Title: CS, Chorismate synthase in Plasmodium falciparum

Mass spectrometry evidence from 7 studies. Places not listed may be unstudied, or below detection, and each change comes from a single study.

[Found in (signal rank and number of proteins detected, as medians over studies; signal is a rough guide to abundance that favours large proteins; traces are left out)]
- ookinetes; rank 390 of 1400 (1 study)
- gametocytes; rank 1100 of 2400 (1 study)
- stage V gametocytes; rank 1300 of 2300 (1 study)
- asexual blood stage (Plasmodium falciparum with Homo sapiens); rank 2600 of 5900 (1 study)
- cultured cells; rank 2200 of 3800 (2 studies, 2100 to 2200)

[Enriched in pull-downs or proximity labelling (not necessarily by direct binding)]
- PfSAMS-GFP-BirA pull-down vs wild-type NF54 control pull-down — streptavidin pull-downs from schizont-stage Plasmodium falciparum NF54 parasites cultured in human erythrocytes — quantified only in PfSAMS BioID (n=3)